**DHAR1 Probable glutathione S-transferase DHAR1, cytosolic in Oryza sativa [Q65XA0]**

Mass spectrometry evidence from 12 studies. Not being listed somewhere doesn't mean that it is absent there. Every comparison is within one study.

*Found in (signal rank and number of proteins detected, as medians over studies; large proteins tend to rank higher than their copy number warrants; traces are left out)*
- seedling — rank 54 of 4200 (1 study)
- cultured cells — rank 55 of 1900 (1 study)
- shoot (Oryza sativa with Rhizoctonia solani) — rank 96 of 4300 (1 study)
- shoot — rank 120 of 4300 (1 study)
- leaf — rank 170 of 4500 (6 studies, 120 to 720)
- seed — rank 330 of 6000 (1 study)
- leaf (Oryza sativa with Schizotetranychus oryzae) — rank 110 of 510 (1 study)
- anther — rank 310 of 1700 (1 study)
- leaf (Oryza sativa with Magnaporthe oryzae) — rank 510 of 2300 (1 study)

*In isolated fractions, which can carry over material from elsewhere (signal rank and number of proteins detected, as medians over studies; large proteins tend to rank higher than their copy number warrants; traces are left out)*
- mature grain, starch granules — rank 95 of 1200 (1 study)
- shoot, extracellular vesicles (Oryza sativa with Rhizoctonia solani) — rank 480 of 3300 (1 study)
- shoot, extracellular vesicles — rank 580 of 3900 (1 study)
- leaf, plasma membrane — rank 600 of 2000 (1 study)

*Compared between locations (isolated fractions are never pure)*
- Oryza sativa; seed vs leaf: 1.5× higher (n=3)